Proteome of clawless hind-limb outer toe tips of adult Xenopus tropicalis (1 to 456 of 2280)

In the western clawed frog, only hind-limb toes I–III grow cornified claws. Toes IV and V stay clawless. Here the tips of the clawless outer toes, including the distal phalanx, were cut from adult frogs and extracted whole in a strong urea and thiourea buffer. They serve as a clawless counterpart to the clawed inner toes.

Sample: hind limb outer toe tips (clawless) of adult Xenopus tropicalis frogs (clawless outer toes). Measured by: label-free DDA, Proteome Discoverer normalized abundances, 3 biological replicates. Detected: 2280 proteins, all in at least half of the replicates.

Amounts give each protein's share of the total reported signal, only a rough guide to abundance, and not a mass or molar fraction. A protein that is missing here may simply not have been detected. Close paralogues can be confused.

alb (Albumin): 82000 ppm; col1a2 (Collagen type I alpha 2): 40000 ppm; col1a1 (Collagen, type I, alpha 1): 31000 ppm; hba-A (Hemoglobin subunit alpha): 30000 ppm; hbb1 (Hemoglobin subunit beta-1): 30000 ppm; krt78.2 (keratin, type II cytoskeletal): 25000 ppm; XENTR_v90029512mg (Histone H4): 17000 ppm; krt50 (keratin-3, type I cytoskeletal 51 kDa): 14000 ppm; hba-l8 (Hemoglobin subunit alpha-3): 14000 ppm; krt57 (Keratin 57): 13000 ppm; vim (Vim protein): 11000 ppm; col12a1 (Collagen, type XII, alpha 1): 11000 ppm; anxa2 (Annexin): 9800 ppm; lmna (Lamin A/C): 9200 ppm; LOC116412020 (Uncharacterized protein LOC116412020): 8800 ppm; matn1 (MGC108367 protein): 8800 ppm; fbn1 (Fibrillin-1): 8800 ppm; LOC116407951 (keratin-3, type I cytoskeletal 51 kDa-like): 8500 ppm; krt53 (LOC100158585 protein): 8500 ppm; krt78.6 (keratin, type II cytoskeletal I): 8400 ppm; dcn (Decorin): 7400 ppm; krt59 (Keratin 59): 6800 ppm.
gapdh (Glyceraldehyde-3-phosphate dehydrogenase): 6400 ppm; dsp (Desmoplakin): 6200 ppm; glud1 (Glutamate dehydrogenase): 5600 ppm; lum (Lumican): 5600 ppm; krt78.7 (Keratin 78, gene 6): 5600 ppm; anxa1.1 (Annexin): 5400 ppm; HBA-L4 (alpha Globin larval-4): 5300 ppm; atp5f1b (ATP synthase subunit beta): 5200 ppm; flna (filamin-A isoform X3): 5100 ppm; LOC101732059 (Histone H2A): 5000 ppm; tf (Serotransferrin): 4900 ppm; sptan1 (Spectrin, alpha, non-erythrocytic 1): 4900 ppm; LOC100494786 (protein S100-G): 4600 ppm; ldhb (L-lactate dehydrogenase): 4500 ppm; ptx (Pentraxin): 4400 ppm; col6a2 (Collagen, type VI, alpha 2): 4000 ppm; calm1 (Calmodulin 1 (Phosphorylase kinase, delta)): 4000 ppm; p4hb (Protein disulfide-isomerase): 3800 ppm; prelp (Prelp protein): 3800 ppm; atp5f1a (ATP synthase subunit alpha): 3800 ppm; lgals1.2 (Galectin): 3600 ppm; eef1a1 (Elongation factor 1-alpha): 3600 ppm.
jup (Junction plakoglobin): 3500 ppm; serpinb5 (Serpin B5): 3400 ppm; lgals1.1 (Galectin): 3400 ppm; krt17 (Keratin 17): 3300 ppm; tpi1 (Triosephosphate isomerase): 3300 ppm; LOC100488897 (ovostatin): 3200 ppm; col2a1 (collagen alpha-1(II) chain isoform X1): 3200 ppm; XENTR_v90026289mg (Transitional endoplasmic reticulum ATPase): 3000 ppm; A0A803K4J4 (S_100 domain-containing protein): 3000 ppm; LOC100135198 (LOC100135198 protein): 3000 ppm; vps41 (Mimecan): 3000 ppm; nrdc (Nardilysin convertase): 2900 ppm; prdx1 (Peroxiredoxin-1): 2800 ppm; tgfbi (Transforming growth factor-beta-induced protein ig-h3): 2700 ppm; krt12.6 (keratin, type I cytoskeletal 47 kDa isoform X1): 2600 ppm; ocm3 (Parvalbumin): 2600 ppm; apob (apolipoprotein B-100): 2600 ppm; gsn (Gelsolin): 2600 ppm; mpz (Myelin protein P0): 2600 ppm; dstn (Destrin, actin depolymerizing factor): 2500 ppm; tagln2 (Transgelin): 2500 ppm; aldh2 (Aldehyde dehydrogenase 2 family (Mitochondrial)): 2500 ppm.
pfn1 (Profilin): 2400 ppm; mdh1 (Malate dehydrogenase, cytoplasmic): 2400 ppm; matn4 (Matrilin 4): 2400 ppm; adh4 (Alcohol dehydrogenase 2): 2400 ppm; myl1 (Myl1 protein): 2300 ppm; fmod (Fibromodulin): 2300 ppm; actn4 (Actinin alpha 4): 2300 ppm; krt78.5 (keratin, type II cytoskeletal I): 2300 ppm; col6a3 (Collagen type VI alpha 3 chain): 2300 ppm; myh9 (myosin-9 isoform X1): 2200 ppm; mdh2 (Malate dehydrogenase): 2200 ppm; fgb (Fibrinogen beta chain): 2200 ppm; ywhaz (14-3-3 protein zeta): 2200 ppm; aldoa (Fructose-bisphosphate aldolase): 2100 ppm; tkt (MGC107778 protein): 2100 ppm; capn1 (Keratin 5, gene 2): 2100 ppm; itih3 (inter-alpha-trypsin inhibitor heavy chain H3): 2100 ppm; cirbp (Cold-inducible RNA-binding protein): 2100 ppm; tnc (Tenascin C): 2000 ppm; hbg2 (MGC88976 protein): 2000 ppm; eef2.1 (Eukaryotic translation elongation factor 2): 2000 ppm; hspa8 (Heat shock protein family A (Hsp70) member 8): 1900 ppm.
gstt1 (glutathione transferase): 1900 ppm; fga (Fibrinogen alpha chain): 1800 ppm; eno1 (phosphopyruvate hydratase): 1800 ppm; LOC100037901 (Hemoglobin subunit delta): 1800 ppm; LOC116406866 (titin-like): 1800 ppm; pdia3 (Protein disulfide-isomerase): 1800 ppm; got2 (Aspartate aminotransferase, mitochondrial): 1800 ppm; adh6 (Alcohol dehydrogenase 1A): 1700 ppm; rpsa (40S ribosomal protein SA): 1700 ppm; capn2 (Calpain-2 catalytic subunit): 1700 ppm; aldh3a2 (Aldehyde dehydrogenase): 1700 ppm; LOC101735205 (Uncharacterized protein LOC101735205): 1600 ppm; s100a11 (S100 calcium binding protein A11): 1600 ppm; ak1 (Adenylate kinase isoenzyme 1): 1600 ppm; dsg1 (Desmoglein 1): 1600 ppm; serpina3k-prov (Serpina3k-prov protein): 1600 ppm; myl11 (Fast skeletal myosin light chain 2): 1600 ppm; prph (Peripherin): 1500 ppm; hspa2 (Heat shock protein family A (Hsp70) member 2): 1500 ppm; sptbn1 (Spectrin beta chain): 1500 ppm; actb (Actin, cytoplasmic 1): 1500 ppm; cpne1 (Copine I): 1500 ppm.
rplp0 (60S acidic ribosomal protein P0): 1500 ppm; cltc (Clathrin heavy chain): 1500 ppm; lgals3 (Galectin): 1400 ppm; eif5a (Eukaryotic translation initiation factor 5A): 1400 ppm; arhgdig (Alcohol dehydrogenase 1): 1400 ppm; serpinb11 (Serpin peptidase inhibitor, clade B (ovalbumin), member 11): 1400 ppm; eif3i (Eukaryotic translation initiation factor 3 subunit I): 1400 ppm; ckm (creatine kinase): 1400 ppm; tmed6 (Parvalbumin): 1300 ppm; uba1 (E1 ubiquitin-activating enzyme): 1300 ppm; fam171a2 (Fibrinogen gamma chain): 1300 ppm; fabp4 (Fatty acid-binding protein, adipocyte): 1300 ppm; trim29 (tripartite motif-containing protein 29 isoform X2): 1300 ppm; nme2 (Nucleoside diphosphate kinase): 1300 ppm; XB5740036 (Uncharacterized XB5740036): 1300 ppm; tln1 (Talin 1): 1300 ppm; vcl (Vinculin): 1300 ppm; hspa5 (78 kDa glucose-regulated protein): 1300 ppm; sae1 (SUMO-activating enzyme subunit 1): 1200 ppm; itgb4 (Integrin beta): 1200 ppm; ywhae (14-3-3 protein epsilon): 1200 ppm; LOC116406930 (Trichohyalin-like): 1200 ppm.
serpina1 (alpha-1-antitrypsin isoform X1): 1200 ppm; iqgap1 (IQ motif-containing GTPase-activating protein 1): 1200 ppm; itga6 (Integrin subunit alpha 6): 1200 ppm; cct2 (T-complex protein 1 subunit beta): 1200 ppm; rpl4 (60S ribosomal protein L4): 1200 ppm; wdr1 (WD repeat-containing protein 1): 1200 ppm; hspg2 (Heparan sulfate proteoglycan 2): 1200 ppm; arpc1b (Actin-related protein 2/3 complex subunit): 1200 ppm; rps12 (40S ribosomal protein S12): 1200 ppm; hba4 (Alpha globin larval-7): 1200 ppm; pls3 (Plastin 3 (T isoform)): 1200 ppm; vdac2 (Voltage-dependent anion-selective channel protein 2): 1200 ppm; pgk1 (Phosphoglycerate kinase): 1200 ppm; fzd6 (Annexin): 1100 ppm; LOC100486352 (Uncharacterized protein LOC100486352): 1100 ppm; rtf2 (Inter-alpha-trypsin inhibitor heavy chain 2): 1100 ppm; krt61 (Keratin 61): 1100 ppm; lgals4.2 (Galectin): 1100 ppm; bgn (Biglycan): 1100 ppm; ahnak2 (titin): 1100 ppm; mvp (Major vault protein): 1100 ppm; selenbp1 (Methanethiol oxidase): 1100 ppm.
prx (Periaxin): 1100 ppm; got1 (Aspartate aminotransferase): 1100 ppm; cap1 (Adenylyl cyclase-associated protein 1): 1100 ppm; krt34 (Keratin 34): 1100 ppm; aco2 (Aconitate hydratase, mitochondrial): 1100 ppm; ywhaq (14-3-3 protein theta): 1100 ppm; cep20 (Dihydropyrimidinase-related protein 3): 1000 ppm; rack1 (Guanine nucleotide binding protein (G protein), beta polypeptide): 1000 ppm; hbd (Hemoglobin subunit delta): 1000 ppm; LOC100496158 (Glutathione S-transferase): 1000 ppm; ncl (Nucleolin): 1000 ppm; hspa4 (Heat shock 70 kDa protein 4): 1000 ppm; ppl (Periplakin): 1000 ppm; hrg (Hrg protein): 1000 ppm; hspd1 (60 kDa heat shock protein, mitochondrial): 1000 ppm; adss2-a (Adenylosuccinate synthetase isozyme 2 A): 1000 ppm; tpt1 (Translationally-controlled tumor protein homolog): 990 ppm; krt9.1 (Keratin 9, gene 1): 990 ppm; tnxb (tenascin-X isoform X1): 980 ppm; ywhab (14-3-3 protein beta/alpha): 960 ppm; LOC101730710 (Glutathione S-transferase): 950 ppm; dsc3 (Desmocollin 3): 950 ppm.
rpl3 (60S ribosomal protein L3): 950 ppm; ehd4 (EH domain-containing protein 4): 950 ppm; tubb (Tubulin beta chain): 940 ppm; txn (Thioredoxin): 930 ppm; usp5 (Ubiquitin carboxyl-terminal hydrolase): 900 ppm; krt5.4 (Krt5.4 protein): 900 ppm; ckb (creatine kinase): 900 ppm; calr (Calreticulin): 890 ppm; myh11 (Myosin heavy chain 11): 890 ppm; nucb1 (Nucleobindin-1): 880 ppm; myh14 (Myosin, heavy chain 14, non-muscle): 870 ppm; XENTR_v90026260mg (Late embryogenesis abundant protein): 870 ppm; rps4x (40S ribosomal protein S4): 850 ppm; optn (Neurofilament medium polypeptide): 850 ppm; pkp1 (plakophilin-1): 850 ppm; rpl6 (60S ribosomal protein L6): 850 ppm; XB5909790 (Thioredoxin): 840 ppm; flnb (filamin-B isoform X5): 830 ppm; rprd1b (regulation of nuclear pre-mRNA domain-containing protein 1B isoform X1): 830 ppm; anxa7 (Annexin): 830 ppm; rps2 (40S ribosomal protein S2): 820 ppm; ldha (L-lactate dehydrogenase): 800 ppm.
taldo1 (Transaldolase): 800 ppm; hsp90ab1 (Heat shock protein 90kDa alpha (Cytosolic), class B member 1): 800 ppm; serpinc1 (Antithrombin-III): 800 ppm; ankle1 (Otolin 1): 800 ppm; XENTR_v90030884mg (Actin-related protein 3): 790 ppm; apoa1 (apolipoprotein A-I isoform X1): 780 ppm; A0A803J295 (Calpain small subunit 1): 780 ppm; ehd2 (EH domain-containing 2): 780 ppm; sod1 (Superoxide dismutase [Cu-Zn]): 780 ppm; mfap5 (Microfibril associated protein 5): 770 ppm; cp (Ceruloplasmin (ferroxidase)): 770 ppm; rpl12 (60S ribosomal protein L12): 760 ppm; pc.1 (Pyruvate carboxylase): 760 ppm; pa2g4 (MGC79578 protein): 750 ppm; vdac1 (Voltage-dependent anion-selective channel protein 1): 750 ppm; tgm3l.7 (Transglutaminase 3 like, gene 7): 740 ppm; rps3a (Small ribosomal subunit protein eS1): 740 ppm; msn (Moesin): 730 ppm; eppk1 (Epiplakin 1): 720 ppm; gpi (Glucose-6-phosphate isomerase): 720 ppm; aldob (Fructose-bisphosphate aldolase): 720 ppm; park7 (protein deglycase): 720 ppm.
LOC100488106 (Peptidyl-prolyl cis-trans isomerase): 720 ppm; hspa9 (Stress-70 protein, mitochondrial): 720 ppm; txndc5 (protein disulfide-isomerase): 710 ppm; eef1g (Eukaryotic translation elongation factor 1 gamma): 710 ppm; naca (Nascent polypeptide-associated complex subunit alpha): 710 ppm; rps7 (40S ribosomal protein S7): 710 ppm; cavin1 (MGC89141 protein): 700 ppm; aldh7a1 (aldehyde dehydrogenase (NAD(+))): 700 ppm; pygl (Alpha-1,4 glucan phosphorylase): 700 ppm; LOC101734526 (cystatin-A): 700 ppm; A0A803J5W4 (phosphopyruvate hydratase): 690 ppm; LOC594880 (LOC594880 protein): 690 ppm; prdx2 (Peroxiredoxin 2): 680 ppm; pgd (6-phosphogluconate dehydrogenase, decarboxylating): 680 ppm; ca2 (Carbonic anhydrase): 670 ppm; ocm4.1 (Parvalbumin): 670 ppm; A0A6I8SF58 (Conserved secreted protein): 660 ppm; lmnb1 (Lamin B1): 660 ppm; cs (Citrate synthase): 660 ppm; hnrnpa2b1 (Heterogeneous nuclear ribonucleoprotein A2/B1): 660 ppm; lamc1 (Laminin subunit gamma-1): 650 ppm; actg1 (Actin, cytoplasmic 2): 650 ppm.
gdi2 (Rab GDP dissociation inhibitor): 650 ppm; ahsg (Alpha-2-HS-glycoprotein): 640 ppm; sh3bgrl (SH3 domain-binding glutamic acid-rich-like protein): 640 ppm; atp1a1 (Sodium/potassium-transporting ATPase subunit alpha): 630 ppm; A0A6I8ST73 (H15 domain-containing protein): 630 ppm; LOC100487636 (chymotrypsin inhibitor Ani s 6): 630 ppm; cct5 (T-complex protein 1 subunit epsilon): 620 ppm; krt24 (keratin, type I cytoskeletal 12): 620 ppm; prdx6 (Peroxiredoxin-6): 620 ppm; comp (Cartilage oligomeric Matrix protein): 620 ppm; LOC116407694 (Uncharacterized protein LOC116407694): 610 ppm; vcan (Versican): 610 ppm; hp1bp3 (Heterochromatin protein 1-binding protein 3): 610 ppm; aldoc (Fructose-bisphosphate aldolase): 610 ppm; LOC100498542 (Alpha-tectorin-like): 610 ppm; gzmh (Granzyme H): 610 ppm; A0A6I8PNH6 (Dynein cytoplasmic 1 heavy chain 1): 610 ppm; hnrnpa3 (Heterogeneous nuclear ribonucleoprotein A3): 610 ppm; A0A6I8SAZ4 (PDZ domain-containing protein): 590 ppm; krt7 (Keratin 7): 590 ppm; hsp90b1 (Heat shock protein 90kDa beta (Grp94), member 1): 580 ppm; ahcy (Adenosylhomocysteinase): 580 ppm.
ndrg2 (Protein NDRG2): 570 ppm; anxa11 (Annexin): 570 ppm; rpl23 (60S ribosomal protein L23): 570 ppm; lgals1.3 (Galectin): 570 ppm; sri (Sorcin): 570 ppm; gpt (alanine transaminase): 560 ppm; tubb4a (Tubulin beta chain): 560 ppm; coro1c (Coronin): 550 ppm; pklr (Pyruvate kinase): 550 ppm; nat10 (T-complex protein 1 subunit gamma): 550 ppm; g6pd (Glucose-6-phosphate 1-dehydrogenase): 550 ppm; pof1b (Premature ovarian failure, 1B): 550 ppm; rps25 (40S ribosomal protein S25): 550 ppm; nid1 (Nidogen 1): 540 ppm; pabpc1 (Poly(A) binding protein, cytoplasmic 1): 540 ppm; shmt2 (Serine hydroxymethyltransferase): 540 ppm; ddx39a (RNA helicase): 540 ppm; fetub (Fetuin-B): 540 ppm; LOC548403 (Catalase): 540 ppm; vat1 (Vesicle amine transport 1): 530 ppm; rps18 (40S ribosomal protein S18): 530 ppm; npepps (Aminopeptidase): 530 ppm.
ppia (Peptidyl-prolyl cis-trans isomerase): 530 ppm; lmnb2 (Lamin-B2): 530 ppm; tff3.4 (Uncharacterized protein tff3.4): 530 ppm; tgm7 (protein-glutamine gamma-glutamyltransferase E-like isoform X2): 530 ppm; cct8 (T-complex protein 1 subunit theta): 520 ppm; cct6a (Chaperonin containing TCP1 subunit 6A): 520 ppm; cct7 (T-complex protein 1 subunit eta): 520 ppm; prdx5 (Peroxiredoxin-5): 520 ppm; idh2 (Isocitrate dehydrogenase): 510 ppm; tuba3c (Tubulin alpha chain): 510 ppm; uqcrc1 (cytochrome b-c1 complex subunit 1, mitochondrial isoform X1): 510 ppm; ctsh (Cathepsin H): 500 ppm; rnf112 (Ring finger protein 112): 500 ppm; lamb1 (Laminin subunit beta 1): 500 ppm; hdlbp (High density lipoprotein binding protein (vigilin)): 500 ppm; anxa6 (Annexin): 500 ppm; btf3l4 (Transcription factor BTF3 homolog 4): 500 ppm; ilf3 (Interleukin enhancer-binding factor 3): 490 ppm; plp1 (Proteolipid protein 1): 490 ppm; A0A803JXB9 (Peptidyl-prolyl cis-trans isomerase): 490 ppm; XB5843130 (60S acidic ribosomal protein P2): 490 ppm; LOC100489282 (Uncharacterized protein LOC100489282): 490 ppm.
eef1b (Elongation factor 1-beta): 490 ppm; LOC108646272 (Uncharacterized protein LOC108646272): 490 ppm; actn1 (alpha-actinin-1 isoform X1): 480 ppm; LOC116406955 (Galectin): 480 ppm; nefl (Neurofilament light polypeptide): 480 ppm; serpinb4 (serpin B4 isoform X2): 480 ppm; rplp1 (60S acidic ribosomal protein P1): 470 ppm; sptbn2 (Spectrin beta chain): 470 ppm; h1-0 (Histone H1.0): 470 ppm; arpc2 (Arp2/3 complex 34 kDa subunit): 470 ppm; stat5b (Signal transducer and activator of transcription): 470 ppm; ppp2r1a (Protein phosphatase 2 (Formerly 2A), regulatory subunit A (PR 65), alpha isoform): 470 ppm; rps8 (40S ribosomal protein S8): 460 ppm; s100a10 (Protein S100-A10): 460 ppm; XB5967085 (MAC-inhibitory protein): 460 ppm; clic1 (Chloride intracellular channel protein): 460 ppm; phb1 (Prohibitin): 460 ppm; mapk1 (Mitogen-activated protein kinase): 450 ppm; tcp1 (T-complex protein 1 subunit alpha): 450 ppm; lama3 (Laminin subunit alpha-3): 450 ppm; stmn1 (Stathmin): 450 ppm; ran (GTP-binding nuclear protein Ran): 450 ppm.
tubb4b (Tubulin beta chain): 440 ppm; cct4 (T-complex protein 1 subunit delta): 440 ppm; snd1 (Staphylococcal nuclease domain-containing protein): 440 ppm; aldh9a1 (4-trimethylaminobutyraldehyde dehydrogenase): 440 ppm; rps15 (40S ribosomal protein S15): 440 ppm; vdac3 (Voltage-dependent anion-selective channel protein 3): 430 ppm; col17a1 (collagen alpha-1(XVII) chain isoform X2): 430 ppm; thbs4 (Thrombospondin 4): 430 ppm; tnnc2 (Troponin C2, fast skeletal type): 420 ppm; vwa5a (von Willebrand factor A domain-containing protein 5A): 420 ppm; matn2 (Matrilin 2): 420 ppm; rplp2 (60S acidic ribosomal protein P2): 420 ppm; rpl15 (Ribosomal protein L15): 420 ppm; cox5a (Cytochrome c oxidase subunit 5A, mitochondrial): 420 ppm; txnrd3 (thioredoxin-disulfide reductase): 420 ppm; emilin2 (Elastin microfibril interfacer 2): 420 ppm; ppp1r14c (ADP-ribosylation factor): 410 ppm; xnf7 (Nuclear factor 7): 410 ppm; rpl23a (60S ribosomal protein L23a): 410 ppm; syncrip (heterogeneous nuclear ribonucleoprotein Q isoform X6): 410 ppm; lrrc20 (Leucine rich repeat containing 20): 410 ppm; myl12b (Myosin light chain 12B): 410 ppm.
LOC734098 (LOC734098 protein): 410 ppm; eif4a1 (RNA helicase): 410 ppm; dpysl2 (Dihydropyrimidinase-related protein 2): 400 ppm; eef1d (Apolipoprotein A4): 400 ppm; upf1 (UPF1 regulator of nonsense transcripts homolog): 400 ppm; rpl7a (60S ribosomal protein L7a): 400 ppm; gss (Glutathione synthetase): 400 ppm; ube2n (Ubiquitin conjugating enzyme E2 N): 400 ppm; pkp3 (Plakophilin-3): 390 ppm; fh (Fumarate hydratase, mitochondrial): 390 ppm; rps5 (40S ribosomal protein S5): 390 ppm; cndp2 (CNDP dipeptidase 2 (Metallopeptidase M20 family)): 390 ppm; rpl9 (60S ribosomal protein L9): 390 ppm; tmsb15a (Thymosin beta): 390 ppm; rpl27a (60S ribosomal protein L27a): 390 ppm; epyc (Dermatan sulfate proteoglycan 3): 390 ppm; rpl18 (60S ribosomal protein L18): 390 ppm; aspn (Asporin): 380 ppm; krt55 (Keratin 13): 380 ppm; rpl7 (60S ribosomal protein L7): 380 ppm; cavin2 (Caveolae-associated protein 2): 380 ppm; pdcd6ip (Programmed cell death 6-interacting protein): 380 ppm.
rpl5 (60S ribosomal protein L5): 380 ppm; myo1c (Myosin IC): 380 ppm; psmc4 (26S proteasome regulatory subunit 6B): 370 ppm; hadha (enoyl-CoA hydratase): 370 ppm; psap (Prosaposin (variant Gaucher disease and variant metachromatic leukodystrophy)): 370 ppm; rps9 (40S ribosomal protein S9): 370 ppm; thbs1 (Thrombospondin-1): 370 ppm; LOC100496148 (Galectin): 370 ppm; evpl (Envoplakin): 370 ppm; rps14 (Ribosomal protein S14): 370 ppm; banf1 (barrier-to-autointegration factor): 360 ppm; flot1 (Flotillin): 360 ppm; LOC101732876 (Histone H1B-like): 360 ppm; cd59 (CD59 glycoprotein): 360 ppm; rps6 (40S ribosomal protein S6): 360 ppm; n4bp2l2 (Pyruvate dehydrogenase E1 component subunit alpha): 360 ppm; kpnb1 (Karyopherin (importin) beta 1): 360 ppm; rpl21 (60S ribosomal protein L21): 360 ppm; itgb1 (Integrin beta): 350 ppm; sar1a (GTP-binding protein SAR1a): 350 ppm; capzb (F-actin-capping protein subunit beta): 350 ppm; slc4a1 (Anion exchange protein): 350 ppm.
pgam1 (Phosphoglycerate mutase): 350 ppm; fbln5 (Fibulin-5): 350 ppm; tktl2 (Transketolase): 350 ppm; ctnnb1 (Catenin (Cadherin-associated protein), beta 1, 88kDa): 350 ppm; psmd2 (26S proteasome non-ATPase regulatory subunit 2): 350 ppm; bcat2 (Branched-chain-amino-acid aminotransferase): 350 ppm; cbs (Cystathionine beta-synthase): 350 ppm; rpl8 (Large ribosomal subunit protein uL2): 350 ppm; epcam (Epithelial cell adhesion molecule): 350 ppm; pgap3 (NADH-cytochrome b5 reductase): 350 ppm; B5DEE0 (Complement C3): 340 ppm; rpn1 (Dolichyl-diphosphooligosaccharide--protein glycosyltransferase subunit 1): 340 ppm; A0A803J2G3 (Cystatin domain-containing protein): 340 ppm; acta2 (Actin, alpha 2, smooth muscle, aorta): 340 ppm; atp5mf (ATP synthase subunit f, mitochondrial): 330 ppm; serbp1 (SERPINE1 mRNA binding protein 1): 330 ppm; gcn1 (GCN1, eIF2 alpha kinase activator homolog): 330 ppm; psma4 (Proteasome subunit alpha type): 330 ppm; psmc6 (26S protease regulatory subunit 10B): 330 ppm; rpl10 (Ribosomal protein L10): 330 ppm; uqcrc2 (Ubiquinol-cytochrome c reductase core protein 2): 330 ppm; psmc2 (26S proteasome regulatory subunit 7): 330 ppm.
tgm1 (Transglutaminase 1): 330 ppm; col11a2p1 (Collagen type XI alpha 2 pseudogene 1): 330 ppm; hnrnpm (Heterogeneous nuclear ribonucleoprotein M): 320 ppm; cand1 (Cullin-associated and neddylation-dissociated 1): 320 ppm; eif3f (Eukaryotic translation initiation factor 3 subunit F): 320 ppm; arpc4 (Actin-related protein 2/3 complex subunit 4): 320 ppm; krt8.1 (Keratin 8): 320 ppm; tpd52 (Tumor protein D52): 320 ppm; dpp3 (Dipeptidyl peptidase 3): 310 ppm; tuba4b (Tubulin alpha chain): 310 ppm; hsd17b10 (3-hydroxyacyl-CoA dehydrogenase type-2): 310 ppm; pdlim1 (PDZ and LIM domain 1): 310 ppm; dld (Dihydrolipoyl dehydrogenase): 310 ppm; endou (Protein endoU): 310 ppm; acaa2 (3-ketoacyl-CoA thiolase, mitochondrial isoform X1): 300 ppm; pdhb (Pyruvate dehydrogenase E1 component subunit beta): 300 ppm; efhd1 (EF-hand domain family member D1): 300 ppm; arl15 (Heterogeneous nuclear ribonucleoprotein U-like 2): 300 ppm; hmgb1 (High mobility group protein B1): 300 ppm; hnrnpl (Heterogeneous nuclear ribonucleoprotein L): 300 ppm; lama2 (laminin subunit alpha-2 isoform X1): 300 ppm; gars1 (Glycine--tRNA ligase): 300 ppm.
mif (Macrophage migration inhibitory factor): 300 ppm; anapc15 (Proteasome subunit alpha type): 300 ppm; ddx3x (RNA helicase): 300 ppm; prdx4 (Peroxiredoxin 4): 300 ppm; LOC100145026 (40S ribosomal protein S17): 290 ppm; LOC101731595 (Calpain 8 gene 5): 290 ppm; rps3 (DNA-(apurinic or apyrimidinic site) lyase): 290 ppm; phgdh (D-3-phosphoglycerate dehydrogenase): 290 ppm; LOC100498068 (Thioredoxin): 290 ppm; qdpr (Quinoid dihydropteridine reductase): 290 ppm; serpinh1 (Serpin H1): 290 ppm; qsox1 (Sulfhydryl oxidase): 290 ppm; rras (RAS related): 290 ppm; f2 (Prothrombin): 290 ppm; rpl30 (60S ribosomal protein L30): 290 ppm; arpc5 (Actin-related protein 2/3 complex subunit 5): 290 ppm.

Albumin and haemoglobins rank near the top, and serotransferrin is also abundant, because the tissue holds blood. Alongside them are type I collagen and several epidermal keratins. Matrilin-1 (listed as MGC108367 protein) and fibrillin-1 reflect the cartilage and connective tissue of the distal phalanx that the sample contains.